Plasmodium falciparum PF3D7_1340600 (RNA lariat debranching enzyme, putative)

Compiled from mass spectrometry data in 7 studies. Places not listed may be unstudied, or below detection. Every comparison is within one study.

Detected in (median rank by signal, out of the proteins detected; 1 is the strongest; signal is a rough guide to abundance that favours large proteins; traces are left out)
  asexual blood stage (Plasmodium falciparum with Homo sapiens) | no. 590 of 5900 (1 study)
  gametocytes | no. 670 of 3300 (2 studies, 560 to 780)
  cultured cells (Plasmodium falciparum with Homo sapiens) | no. 610 of 2500 (1 study)
  cultured cells | no. 770 of 3800 (2 studies, 610 to 920)
  stage V gametocytes | no. 960 of 2300 (1 study)

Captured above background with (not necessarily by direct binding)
  anti-HA immunoprecipitates from Plasmodium falciparum DiCre clone II3 parasites in human erythrocytes at 16 h post-invasion; PfAP2-P-3HA pull-down vs control pull-down: 2.8x (n=3)